Title: N-(2-Hydroxy-4-methoxyphenyl)acetamide

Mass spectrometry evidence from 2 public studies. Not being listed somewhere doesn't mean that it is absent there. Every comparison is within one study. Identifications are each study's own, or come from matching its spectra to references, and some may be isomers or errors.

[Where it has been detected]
- mother bulb (Corydalis yanhusuo): 1 study
- son bulb (Corydalis yanhusuo): 1 study
- fruit (Eriobotrya japonica): 1 study

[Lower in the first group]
- white-fleshed vs orange-fleshed cultivars, in fruit flesh of loquat cultivars: 2.3x (n=7)